Staphylococcus aureus Adenylosuccinate synthetase (purA)

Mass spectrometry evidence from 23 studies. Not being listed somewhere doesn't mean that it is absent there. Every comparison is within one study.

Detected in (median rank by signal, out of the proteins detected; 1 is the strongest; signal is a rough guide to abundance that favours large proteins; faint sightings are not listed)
cultured cells | #330 of 1300 (19 studies, middle half 180 to 400)

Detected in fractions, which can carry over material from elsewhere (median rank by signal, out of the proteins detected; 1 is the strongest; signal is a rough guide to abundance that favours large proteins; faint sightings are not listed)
cultured cells, cytoplasm | #65 of 730 (1 study)
cultured cells, insoluble fraction | #180 of 600 (1 study)
cultured cells, culture medium | #210 of 800 (1 study)

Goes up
A549 cell infection environment vs TSB medium — ciprofloxacin-resistant Staphylococcus aureus (strain NCTC 8325 background) — 2.7-fold (n=3)
A549 cell infection environment vs TSB medium — ciprofloxacin-sensitive Staphylococcus aureus (strain NCTC 8325 background) — 4.9-fold (n=3)
monensin-resistant mutant 1 vs susceptible parent strain — Staphylococcus aureus USA300 JE2 strains grown in Mueller-Hinton broth — 5.1-fold (n=2)
monensin-resistant mutant 2 vs susceptible parent strain — Staphylococcus aureus USA300 JE2 strains grown in Mueller-Hinton broth — 5-fold (n=2)
monensin-resistant mutant 3 vs susceptible parent strain — Staphylococcus aureus USA300 JE2 strains grown in Mueller-Hinton broth — 4.3-fold (n=2)
monensin-resistant mutant 4 vs susceptible parent strain — Staphylococcus aureus USA300 JE2 strains grown in Mueller-Hinton broth — 5.6-fold (n=2)
6 h vs 3 h of growth — secreted proteins from Staphylococcus aureus USA300 LAC cultures grown in TSB — 2.2-fold (n=4)
16 h vs 3 h of growth — secreted proteins from Staphylococcus aureus USA300 LAC cultures grown in TSB — 2.9-fold (n=4)
growth on bovine serum vs growth on BHI — Staphylococcus aureus JE2 (MRSA) cultures grown on agar — 4.1-fold (n=5)
TiO2 nanotube surface vs plain 3D-printed titanium surface — Staphylococcus aureus NCTC 8325 bacteria adhered to 3D-printed Ti-6Al-4V ELI surfaces for 8 h — 1.6-fold (n=3)

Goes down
pooled human serum (2 h) vs RPMI 1640 medium (2 h) — Staphylococcus aureus strain BPH2819 cultured cells — 1.6-fold (n=6)
crizotinib (0.5x MIC, 1 h) vs untreated — S. aureus Newman cultured in TSB — 1.5-fold (n=3)
3.13 µM I16 vs DMSO, exponential phase — Staphylococcus aureus NCTC 8325 cultures in exponential growth phase — 1.7-fold (n=3)
500 µM 2,2-dipyridyl (6 h) vs untreated — Staphylococcus aureus USA300 LAC wild-type cells grown in TSB — 9.2-fold (n=3)
cefazolin (16 µg/mL) vs untreated — Staphylococcus aureus USA300 JE2 cultures in BHI broth — 1.9-fold (n=3)
growth in milk vs growth on bovine serum — Staphylococcus aureus JE2 (MRSA) cultures grown on agar — 5.4-fold (n=5)